# PA3739 (Probable sodium/hydrogen antiporter), Pseudomonas aeruginosa

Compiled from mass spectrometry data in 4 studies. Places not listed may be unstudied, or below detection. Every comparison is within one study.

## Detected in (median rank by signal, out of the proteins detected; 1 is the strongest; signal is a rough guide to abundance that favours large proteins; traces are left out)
- cultured cells	no. 1800 of 3800 (3 studies, 1600 to 2400)
- cultured cells (Pseudomonas aeruginosa with Pseudomonas phage WCHPA-P1)	no. 1800 of 3400 (1 study)

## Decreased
- oxaborole-resistant mutant 5 vs wild type [Pseudomonas aeruginosa cultured in LB medium to early stationary phase]: 2.7-fold (n=4)
- oxaborole-resistant mutant 7 vs wild type [Pseudomonas aeruginosa cultured in LB medium to early stationary phase]: 3.5-fold (n=4)
- oxaborole-resistant mutant 10 vs wild type [Pseudomonas aeruginosa cultured in LB medium to early stationary phase]: 3.1-fold (n=4)
- oxaborole-resistant mutant 11 vs wild type [Pseudomonas aeruginosa cultured in LB medium to early stationary phase]: 2.3-fold (n=4)